## Homo sapiens S1PR4 Sphingosine 1-phosphate receptor 4 [O95977]

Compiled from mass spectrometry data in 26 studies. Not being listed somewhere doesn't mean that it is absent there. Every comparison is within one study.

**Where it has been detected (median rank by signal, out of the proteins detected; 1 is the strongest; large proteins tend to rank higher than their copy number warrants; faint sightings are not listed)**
- CD4+ CAR-T cells [rank 1700 of 5100 (1 study)]
- CD4+ T cells [rank 2600 of 7700 (2 studies, 2300 to 2800)]
- CD8+ CAR-T cells [rank 2300 of 6400 (1 study)]
- Kasumi-1 cells [rank 2300 of 4500 (1 study)]
- T cells [rank 2500 of 5300 (2 studies, 1900 to 3100)]
- sputum [rank 1800 of 2600 (1 study)]
- MOLM-13 cells [rank 3200 of 7600 (2 studies, 2300 to 4000)]
- blood [rank 2300 of 3400 (1 study)]
- blood neutrophils [rank 2900 of 4500 (3 studies, 1800 to 2900)]
- Ramos cells [rank 4400 of 6800 (1 study)]
- HMy2.C1R cells [rank 4700 of 7700 (1 study)]

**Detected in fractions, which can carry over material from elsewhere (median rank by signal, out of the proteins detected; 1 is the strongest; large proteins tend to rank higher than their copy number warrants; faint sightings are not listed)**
- REH cells, cell surface [rank 210 of 2300 (1 study)]
- B-ALL cell lines, cell surface [rank 160 of 750 (1 study)]
- KOPN-8 cells, cell surface [rank 340 of 2100 (1 study)]
- TOM-1 cells, cell surface [rank 510 of 2300 (1 study)]
- AMO-1 cells, cell surface [rank 590 of 2600 (3 studies, 480 to 610)]
- EBV B lymphoblastoid cells, cell surface [rank 620 of 2700 (1 study)]
- SEM cells, cell surface [rank 590 of 2400 (1 study)]
- ARH-77 cells, cell surface [rank 630 of 2500 (1 study)]
- SUP-B15 cells, cell surface [rank 630 of 2300 (1 study)]
- RS4;11 cells, cell surface [rank 670 of 2600 (1 study)]
- BV-173 cells, cell surface [rank 680 of 2500 (1 study)]

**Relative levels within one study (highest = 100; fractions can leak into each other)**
- REH cells cell surface 100, KOPN-8 cells cell surface 47, TOM-1 cells cell surface 30, SEM cells cell surface 21, down to BEL-1 cells cell surface 6
- TALL-104 cells 100, RPMI-8402 cells 77, ALL-SIL cells 69, CCRF-CEM cells 68, down to Jurkat cells 16

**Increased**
- DOT1L inhibitor plus EZH2 inhibitor vs DMSO, in human OCI-Ly8 diffuse large B cell lymphoma cells: 1.5-fold (n=4)

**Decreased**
- polychromatophilic stage vs late basophilic stage, in FACS-sorted erythroid cells from in vitro differentiation of human CD34+ hematopoietic stem and progenitor cells: 1.6-fold (n=4)
- sodium butyrate (0.5 mM, 5 days) vs undifferentiated, in human HL-60 clone 15 cells: 2.2-fold (n=4)
- 5 uM brequinar (7 days) vs DMSO, in human PaTu-8902 pancreatic cancer cells: 2-fold (n=3)
- chronic vs acute stimulation at day 8, in in vitro stimulated primary human T cells: 4.8-fold (n=3)
- DON vs untreated, in human U937 promonocytic cells: 1.3-fold (n=3)
- DON plus prostratin vs untreated, in human U937 promonocytic cells: 1.6-fold (n=3)

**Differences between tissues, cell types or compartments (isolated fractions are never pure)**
- membrane/organelle fraction vs cytosol, resting cells, in Homo sapiens CD4+ T cells: 3.6-fold higher (n=3)